# Homo sapiens TSSK4 Testis-specific serine/threonine-protein kinase 4

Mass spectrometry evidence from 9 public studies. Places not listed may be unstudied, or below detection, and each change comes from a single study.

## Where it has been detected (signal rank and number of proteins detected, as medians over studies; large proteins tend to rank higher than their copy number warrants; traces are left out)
sperm | no. 1800 of 4500 (4 studies, 1200 to 2600)
heart | no. 1300 of 2000 (1 study)
Huh7 cells | no. 3600 of 9000 (2 studies, 2400 to 4800)
iPSC-derived retinal pigment epithelium | no. 3900 of 7600 (1 study)
peripheral blood mononuclear cells | no. 3700 of 5900 (1 study)

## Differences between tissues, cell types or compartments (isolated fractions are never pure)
Homo sapiens; HepG2 cells vs PH5CH hepatocytes: 4.1× lower (n=3)
Homo sapiens; HLE cells vs PH5CH hepatocytes: 8.1× lower (n=3)